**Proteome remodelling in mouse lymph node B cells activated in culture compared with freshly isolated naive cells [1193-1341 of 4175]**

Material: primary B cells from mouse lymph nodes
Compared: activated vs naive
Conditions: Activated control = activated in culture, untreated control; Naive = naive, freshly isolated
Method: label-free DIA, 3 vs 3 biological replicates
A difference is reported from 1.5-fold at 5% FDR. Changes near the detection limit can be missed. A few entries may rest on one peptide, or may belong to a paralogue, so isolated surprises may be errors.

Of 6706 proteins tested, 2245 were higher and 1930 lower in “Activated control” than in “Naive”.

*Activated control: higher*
{"gene name": "Mcm5", "protein name": "DNA replication licensing factor MCM5", "fold change": "4.5x", "replicates agreeing": "3/3"}
{"gene name": "Dad1", "protein name": "Dolichyl-diphosphooligosaccharide--protein glycosyltransferase subunit DAD1", "fold change": "4.5x", "replicates agreeing": "3/3"}
{"gene name": "Med26", "protein name": "Mediator of RNA polymerase II transcription subunit 26", "fold change": "4.5x", "replicates agreeing": "3/3"}
{"gene name": "Prim2", "protein name": "DNA primase large subunit", "fold change": "4.5x", "replicates agreeing": "3/3"}
{"gene name": "Rps27", "protein name": "Small ribosomal subunit protein eS27", "fold change": "4.4x", "replicates agreeing": "3/3"}
{"gene name": "Gclm", "protein name": "Glutamate--cysteine ligase regulatory subunit", "fold change": "4.4x", "replicates agreeing": "3/3"}
{"gene name": "Rpl22l1", "protein name": "Ribosomal protein eL22-like 1", "fold change": "4.4x", "replicates agreeing": "3/3"}
{"gene name": "Rps9", "protein name": "Small ribosomal subunit protein uS4", "fold change": "4.4x", "replicates agreeing": "3/3"}
{"gene name": "Lsm14b", "protein name": "Protein LSM14 homolog B", "fold change": "4.4x", "replicates agreeing": "3/3"}
{"gene name": "Dnajb12", "protein name": "DnaJ homolog subfamily B member 12", "fold change": "4.4x", "replicates agreeing": "3/3"}
{"gene name": "Dnajc16", "protein name": "DnaJ homolog subfamily C member 16", "fold change": "4.4x", "replicates agreeing": "3/3"}
{"gene name": "Cdc34", "protein name": "Ubiquitin-conjugating enzyme E2 R1", "fold change": "4.4x", "replicates agreeing": "3/3"}
{"gene name": "Serbp1", "protein name": "SERPINE1 mRNA-binding protein 1", "fold change": "4.4x", "replicates agreeing": "3/3"}
{"gene name": "Eif2a", "protein name": "Eukaryotic translation initiation factor 2A", "fold change": "4.4x", "replicates agreeing": "3/3"}
{"gene name": "Ctps1", "protein name": "CTP synthase 1", "fold change": "4.4x", "replicates agreeing": "3/3"}
{"gene name": "Dhx32", "protein name": "Putative pre-mRNA-splicing factor ATP-dependent RNA helicase DHX32", "fold change": "4.3x", "replicates agreeing": "3/3"}
{"gene name": "Rnf115", "protein name": "E3 ubiquitin-protein ligase RNF115", "fold change": "4.3x", "replicates agreeing": "3/3"}
{"gene name": "Elob", "protein name": "Elongin-B", "fold change": "4.3x", "replicates agreeing": "3/3"}
{"gene name": "Hsp90ab1", "protein name": "Heat shock protein HSP 90-beta", "fold change": "4.3x", "replicates agreeing": "3/3"}
{"gene name": "Paat", "protein name": "ATPase PAAT", "fold change": "4.3x", "replicates agreeing": "3/3"}
{"gene name": "Usp28", "protein name": "Ubiquitin carboxyl-terminal hydrolase 28", "fold change": "4.3x", "replicates agreeing": "3/3"}
{"gene name": "Atp6v1f", "protein name": "V-type proton ATPase subunit F", "fold change": "4.3x", "replicates agreeing": "3/3"}
{"gene name": "Polr1b", "protein name": "DNA-directed RNA polymerase I subunit RPA2", "fold change": "4.3x", "replicates agreeing": "3/3"}
{"gene name": "Nifk", "protein name": "MKI67 FHA domain-interacting nucleolar phosphoprotein", "fold change": "4.3x", "replicates agreeing": "3/3"}
{"gene name": "Shmt2", "protein name": "Serine hydroxymethyltransferase, mitochondrial", "fold change": "4.3x", "replicates agreeing": "3/3"}
{"gene name": "Bet1l", "protein name": "BET1-like protein", "fold change": "4.3x", "replicates agreeing": "3/3"}
{"gene name": "Coa3", "protein name": "Cytochrome c oxidase assembly factor 3 homolog, mitochondrial", "fold change": "4.2x", "replicates agreeing": "3/3"}
{"gene name": "Acaca", "protein name": "Acetyl-CoA carboxylase 1", "fold change": "4.2x", "replicates agreeing": "3/3"}
{"gene name": "Pip4p2", "protein name": "Type 2 phosphatidylinositol 4,5-bisphosphate 4-phosphatase", "fold change": "4.2x", "replicates agreeing": "3/3"}
{"gene name": "Fgb", "protein name": "Fibrinogen beta chain", "fold change": "4.2x", "replicates agreeing": "3/3"}
{"gene name": "Mtrr", "protein name": "Methionine synthase reductase", "fold change": "4.2x", "replicates agreeing": "3/3"}
{"gene name": "Tmsb10", "protein name": "Thymosin beta-10", "fold change": "4.2x", "replicates agreeing": "3/3"}
{"gene name": "Med7", "protein name": "Mediator of RNA polymerase II transcription subunit 7", "fold change": "4.2x", "replicates agreeing": "3/3"}
{"gene name": "Bid", "protein name": "BH3-interacting domain death agonist", "fold change": "4.2x", "replicates agreeing": "3/3"}
{"gene name": "Tasor2", "protein name": "Protein TASOR 2", "fold change": "4.2x", "replicates agreeing": "3/3"}
{"gene name": "Ncln", "protein name": "BOS complex subunit NCLN", "fold change": "4.2x", "replicates agreeing": "3/3"}
{"gene name": "Cad", "protein name": "Multifunctional protein CAD", "fold change": "4.2x", "replicates agreeing": "3/3"}
{"gene name": "Papolg", "protein name": "Poly(A) polymerase gamma", "fold change": "4.2x", "replicates agreeing": "3/3"}
{"gene name": "Eif3j2", "protein name": "Eukaryotic translation initiation factor 3 subunit J-B", "fold change": "4.2x", "replicates agreeing": "3/3"}
{"gene name": "Rpl15", "protein name": "Large ribosomal subunit protein eL15", "fold change": "4.2x", "replicates agreeing": "3/3"}
{"gene name": "Srpk1", "protein name": "SRSF protein kinase 1", "fold change": "4.2x", "replicates agreeing": "3/3"}
{"gene name": "Fam118b", "protein name": "Protein FAM118B", "fold change": "4.2x", "replicates agreeing": "3/3"}
{"gene name": "Ndufb1", "protein name": "NADH dehydrogenase [ubiquinone] 1 beta subcomplex subunit 1", "fold change": "4.2x", "replicates agreeing": "3/3"}
{"gene name": "Inf2", "protein name": "Inverted formin-2", "fold change": "4.2x", "replicates agreeing": "3/3"}
{"gene name": "Rps6", "protein name": "Small ribosomal subunit protein eS6", "fold change": "4.2x", "replicates agreeing": "3/3"}
{"gene name": "Gpr183", "protein name": "G-protein coupled receptor 183", "fold change": "4.2x", "replicates agreeing": "3/3"}
{"gene name": "Mcm4", "protein name": "DNA replication licensing factor MCM4", "fold change": "4.2x", "replicates agreeing": "3/3"}
{"gene name": "Rsl24d1", "protein name": "Probable ribosome biogenesis protein RLP24", "fold change": "4.1x", "replicates agreeing": "3/3"}
{"gene name": "Sh2d2a", "protein name": "SH2 domain-containing protein 2A", "fold change": "4.1x", "replicates agreeing": "3/3"}
{"gene name": "Etf1", "protein name": "Eukaryotic peptide chain release factor subunit 1", "fold change": "4.1x", "replicates agreeing": "3/3"}

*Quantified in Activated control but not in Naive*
{"gene name": "Kif20b", "description": "Kinesin-like protein KIF20B", "replicates detected": "3/3"}
{"gene name": "Cmc1", "description": "COX assembly mitochondrial protein homolog", "replicates detected": "3/3"}
{"gene name": "Csf1", "description": "Macrophage colony-stimulating factor 1", "replicates detected": "3/3"}
{"gene name": "Egr1", "description": "Early growth response protein 1", "replicates detected": "3/3"}
{"gene name": "Repin1", "description": "DNA-binding protein REPIN1", "replicates detected": "3/3"}
{"gene name": "Cdkn2c", "description": "Cyclin-dependent kinase 4 inhibitor C", "replicates detected": "3/3"}
{"gene name": "Ncaph2", "description": "Condensin-2 complex subunit H2", "replicates detected": "3/3"}
{"gene name": "Fam8a1", "description": "Q3RDD domain-containing protein", "replicates detected": "3/3"}
{"gene name": "Q99KU6", "description": "Bombesin receptor-activated protein C6orf89 homolog", "replicates detected": "3/3"}
{"gene name": "Rundc1", "description": "RUN domain-containing protein 1", "replicates detected": "3/3"}
{"gene name": "Atxn7", "description": "Ataxin-7", "replicates detected": "3/3"}
{"gene name": "Fancl", "description": "E3 ubiquitin-protein ligase FANCL", "replicates detected": "3/3"}
{"gene name": "Patj", "description": "InaD-like protein", "replicates detected": "3/3"}
{"gene name": "Crls1", "description": "Cardiolipin synthase (CMP-forming)", "replicates detected": "3/3"}
{"gene name": "Vnn1", "description": "Pantetheinase", "replicates detected": "3/3"}
{"gene name": "Q922C1", "description": "Uncharacterized protein C19orf44 homolog", "replicates detected": "3/3"}
{"gene name": "Sft2d3", "description": "Vesicle transport protein SFT2C", "replicates detected": "3/3"}
{"gene name": "Slc11a2", "description": "Natural resistance-associated macrophage protein 2", "replicates detected": "3/3"}
{"gene name": "Txndc11", "description": "Thioredoxin domain-containing protein 11", "replicates detected": "3/3"}
{"gene name": "Epn3", "description": "Epsin-3", "replicates detected": "3/3"}
{"gene name": "Lpcat4", "description": "Lysophospholipid acyltransferase LPCAT4", "replicates detected": "3/3"}
{"gene name": "Paip2b", "description": "Polyadenylate-binding protein-interacting protein 2B", "replicates detected": "3/3"}
{"gene name": "Pard6b", "description": "Partitioning defective 6 homolog beta", "replicates detected": "3/3"}
{"gene name": "Trmt13", "description": "tRNA:m(4)X modification enzyme TRM13 homolog", "replicates detected": "3/3"}
{"gene name": "Atn1", "description": "Atrophin-1", "replicates detected": "3/3"}
{"gene name": "Tnrc6a", "description": "Trinucleotide repeat-containing gene 6A protein", "replicates detected": "3/3"}
{"gene name": "Ift27", "description": "Intraflagellar transport protein 27 homolog", "replicates detected": "3/3"}
{"gene name": "Spata2", "description": "Spermatogenesis-associated protein 2", "replicates detected": "3/3"}
{"gene name": "Dzip3", "description": "E3 ubiquitin-protein ligase DZIP3", "replicates detected": "3/3"}
{"gene name": "Ttc19", "description": "Tetratricopeptide repeat protein 19, mitochondrial", "replicates detected": "3/3"}
{"gene name": "Tars3", "description": "Threonine--tRNA ligase 2, cytoplasmic", "replicates detected": "3/3"}
{"gene name": "Fads2", "description": "Acyl-CoA 6-desaturase", "replicates detected": "3/3"}
{"gene name": "R3hdm2", "description": "R3H domain-containing protein 2", "replicates detected": "3/3"}
{"gene name": "Selplg", "description": "P-selectin glycoprotein ligand 1", "replicates detected": "3/3"}
{"gene name": "Cramp1", "description": "Protein cramped-like", "replicates detected": "3/3"}
{"gene name": "Golim4", "description": "Golgi integral membrane protein 4", "replicates detected": "3/3"}
{"gene name": "Stk3", "description": "Serine/threonine-protein kinase 3", "replicates detected": "3/3"}
{"gene name": "Nt5dc2", "description": "A0A2I35'-nucleotidase domain containing 2", "replicates detected": "3/3"}
{"gene name": "Tmem50a", "description": "Transmembrane protein 50A", "replicates detected": "3/3"}
{"gene name": "Atrn", "description": "Attractin", "replicates detected": "3/3"}
{"gene name": "Zfyve21", "description": "Zinc finger FYVE domain-containing protein 21", "replicates detected": "3/3"}
{"gene name": "Plekhb2", "description": "Pleckstrin homology domain-containing family B member 2", "replicates detected": "3/3"}
{"gene name": "Ube2q2", "description": "Ubiquitin-conjugating enzyme E2 Q2", "replicates detected": "3/3"}
{"gene name": "Ppfibp1", "description": "Liprin-beta-1", "replicates detected": "3/3"}
{"gene name": "Iqgap3", "description": "B9IQ motif containing GTPase activating protein 3", "replicates detected": "3/3"}
{"gene name": "Gmnn", "description": "Geminin", "replicates detected": "3/3"}
{"gene name": "Josd1", "description": "Josephin-1", "replicates detected": "3/3"}
{"gene name": "Klhdc10", "description": "Kelch domain-containing protein 10", "replicates detected": "3/3"}
{"gene name": "Tmem164", "description": "Transmembrane protein 164", "replicates detected": "3/3"}
{"gene name": "Rnf10", "description": "E3 ubiquitin-protein ligase RNF10", "replicates detected": "3/3"}

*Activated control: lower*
{"gene": "Coq8a", "protein name": "Atypical kinase COQ8A, mitochondrial", "fold change": "3.8x", "replicates agreeing": "3/3"}
{"gene": "Oxsm", "protein name": "3-oxoacyl-[acyl-carrier-protein] synthase, mitochondrial", "fold change": "3.8x", "replicates agreeing": "3/3"}
{"gene": "Kbtbd11", "protein name": "Kelch repeat and BTB domain-containing protein 11", "fold change": "3.8x", "replicates agreeing": "3/3"}
{"gene": "Rdh14", "protein name": "Retinol dehydrogenase 14", "fold change": "3.8x", "replicates agreeing": "3/3"}
{"gene": "Asah1", "protein name": "Acid ceramidase", "fold change": "3.8x", "replicates agreeing": "3/3"}
{"gene": "Cd38", "protein name": "ADP-ribosyl cyclase/cyclic ADP-ribose hydrolase 1", "fold change": "3.7x", "replicates agreeing": "3/3"}
{"gene": "Mau2", "protein name": "MAU2 chromatid cohesion factor homolog", "fold change": "3.7x", "replicates agreeing": "3/3"}
{"gene": "Pdk1", "protein name": "[Pyruvate dehydrogenase (acetyl-transferring)] kinase isozyme 1, mitochondrial", "fold change": "3.7x", "replicates agreeing": "3/3"}
{"gene": "Camk2g", "protein name": "Calcium/calmodulin-dependent protein kinase type II subunit gamma", "fold change": "3.7x", "replicates agreeing": "3/3"}
{"gene": "Uhrf2", "protein name": "E3 ubiquitin-protein ligase UHRF2", "fold change": "3.7x", "replicates agreeing": "3/3"}
{"gene": "Fgr", "protein name": "Tyrosine-protein kinase Fgr", "fold change": "3.7x", "replicates agreeing": "3/3"}
{"gene": "Fn3krp", "protein name": "Ketosamine-3-kinase", "fold change": "3.7x", "replicates agreeing": "3/3"}
{"gene": "Zfyve26", "protein name": "Zinc finger FYVE domain-containing protein 26", "fold change": "3.7x", "replicates agreeing": "3/3"}
{"gene": "Terf1", "protein name": "Telomeric repeat-binding factor 1", "fold change": "3.7x", "replicates agreeing": "3/3"}
{"gene": "Grap2", "protein name": "GRB2-related adaptor protein 2", "fold change": "3.7x", "replicates agreeing": "3/3"}
{"gene": "Ceacam1", "protein name": "Cell adhesion molecule CEACAM1", "fold change": "3.7x", "replicates agreeing": "3/3"}
{"gene": "Kcnab2", "protein name": "Voltage-gated potassium channel subunit beta-2", "fold change": "3.7x", "replicates agreeing": "3/3"}
{"gene": "Tpst1", "protein name": "Protein-tyrosine sulfotransferase 1", "fold change": "3.7x", "replicates agreeing": "3/3"}
{"gene": "Gpsm1", "protein name": "G-protein-signaling modulator 1", "fold change": "3.7x", "replicates agreeing": "3/3"}
{"gene": "Slc12a6", "protein name": "Solute carrier family 12 member 6", "fold change": "3.7x", "replicates agreeing": "3/3"}
{"gene": "P01654", "protein name": "Ig kappa chain V-III region PC 2880/PC 1229", "fold change": "3.7x", "replicates agreeing": "3/3"}
{"gene": "S100a11", "protein name": "Protein S100-A11", "fold change": "3.7x", "replicates agreeing": "3/3"}
{"gene": "Sh2d3c", "protein name": "SH2 domain-containing protein 3C", "fold change": "3.7x", "replicates agreeing": "3/3"}
{"gene": "Q8VE95", "protein name": "UPF0598 protein C8orf82 homolog", "fold change": "3.7x", "replicates agreeing": "3/3"}
{"gene": "Vars2", "protein name": "Valine--tRNA ligase, mitochondrial", "fold change": "3.7x", "replicates agreeing": "3/3"}
{"gene": "Ap1s3", "protein name": "AP-1 complex subunit sigma-3", "fold change": "3.6x", "replicates agreeing": "3/3"}
{"gene": "Sp100", "protein name": "Nuclear autoantigen Sp-100", "fold change": "3.6x", "replicates agreeing": "3/3"}
{"gene": "Ddb2", "protein name": "DNA damage-binding protein 2", "fold change": "3.6x", "replicates agreeing": "3/3"}
{"gene": "Slc25a24", "protein name": "Mitochondrial adenyl nucleotide antiporter SLC25A24", "fold change": "3.6x", "replicates agreeing": "3/3"}
{"gene": "Ebp", "protein name": "3-beta-hydroxysteroid-Delta(8),Delta(7)-isomerase", "fold change": "3.6x", "replicates agreeing": "3/3"}
{"gene": "Arrb1", "protein name": "Beta-arrestin-1", "fold change": "3.6x", "replicates agreeing": "3/3"}
{"gene": "Wdfy2", "protein name": "WD repeat and FYVE domain-containing protein 2", "fold change": "3.6x", "replicates agreeing": "3/3"}
{"gene": "Hspa1a", "protein name": "Heat shock 70 kDa protein 1A", "fold change": "3.6x", "replicates agreeing": "3/3"}
{"gene": "Kdm2a", "protein name": "Lysine-specific demethylase 2A", "fold change": "3.6x", "replicates agreeing": "3/3"}
{"gene": "Dglucy", "protein name": "D-glutamate cyclase, mitochondrial", "fold change": "3.6x", "replicates agreeing": "3/3"}
{"gene": "Kynu", "protein name": "Kynureninase", "fold change": "3.6x", "replicates agreeing": "3/3"}
{"gene": "Fah", "protein name": "Fumarylacetoacetase", "fold change": "3.6x", "replicates agreeing": "3/3"}
{"gene": "Tgtp2/Tgtp1", "protein name": "T-cell-specific guanine nucleotide triphosphate-binding protein 2", "fold change": "3.6x", "replicates agreeing": "3/3"}
{"gene": "Stk10", "protein name": "Serine/threonine-protein kinase 10", "fold change": "3.6x", "replicates agreeing": "3/3"}
{"gene": "Phospho2", "protein name": "Pyridoxal phosphate phosphatase PHOSPHO2", "fold change": "3.6x", "replicates agreeing": "3/3"}
{"gene": "Top3a", "protein name": "DNA topoisomerase 3-alpha", "fold change": "3.6x", "replicates agreeing": "3/3"}
{"gene": "Cd79a", "protein name": "B-cell antigen receptor complex-associated protein alpha chain", "fold change": "3.6x", "replicates agreeing": "3/3"}
{"gene": "Slc27a4", "protein name": "Long-chain fatty acid transport protein 4", "fold change": "3.6x", "replicates agreeing": "3/3"}
{"gene": "Maf1", "protein name": "Repressor of RNA polymerase III transcription MAF1 homolog", "fold change": "3.6x", "replicates agreeing": "3/3"}
{"gene": "Ciz1", "protein name": "A2CDKN1A interacting zinc finger protein 1", "fold change": "3.6x", "replicates agreeing": "3/3"}
{"gene": "Mlycd", "protein name": "Malonyl-CoA decarboxylase, mitochondrial", "fold change": "3.5x", "replicates agreeing": "3/3"}
{"gene": "Mpv17", "protein name": "Mitochondrial inner membrane protein Mpv17", "fold change": "3.5x", "replicates agreeing": "3/3"}
{"gene": "Dnajc10", "protein name": "DnaJ homolog subfamily C member 10", "fold change": "3.5x", "replicates agreeing": "3/3"}
{"gene": "Trappc10", "protein name": "Trafficking protein particle complex subunit 10", "fold change": "3.5x", "replicates agreeing": "3/3"}